# Caenorhabditis elegans ttr-30, TransThyretin-Related family domain

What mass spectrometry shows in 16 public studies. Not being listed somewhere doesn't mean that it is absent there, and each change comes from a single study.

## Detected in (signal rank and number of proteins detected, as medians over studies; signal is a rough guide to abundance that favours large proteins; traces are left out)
- adult worm | rank 660 of 1900 (1 study)
- dauer larva | rank 1800 of 3100 (1 study)
- whole body | rank 2300 of 5100 (4 studies, 1600 to 2800)
- young adult | rank 2400 of 5200 (2 studies, 1500 to 3200)
- whole animal | rank 2900 of 5200 (2 studies, 2800 to 3000)
- whole organism | rank 3000 of 4500 (5 studies, 1400 to 3100)

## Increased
- single whole adult Caenorhabditis elegans worms | adult day 10 vs adult day 5 | 2.1× (n=10)
- whole L1 larvae of Caenorhabditis elegans (wild type N2) | UV-B (60 mJ/cm2, 6 h) vs mock treatment | 2.3× (n=5)
- whole L1 larvae of Caenorhabditis elegans lin-52(n771) mutants | UV-B (60 mJ/cm2, 6 h) vs mock treatment | 1.9× (n=5)
- whole adult C. elegans worms | day 15 vs day 1 of adulthood, wild type | 1.5× (n=4)
- whole adult Caenorhabditis elegans worms fed E. coli HT115 | adult day 12 vs adult day 2, both control RNAi | 2.5× (n=5)
- whole wild-type Caenorhabditis elegans worms grown on E. coli | metformin (100 mM) vs untreated, in wild-type worms | 1.6× (n=3)

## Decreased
- young adult Caenorhabditis elegans worms | vhl-1(ok161) mutant vs wild type | 5× (n=3)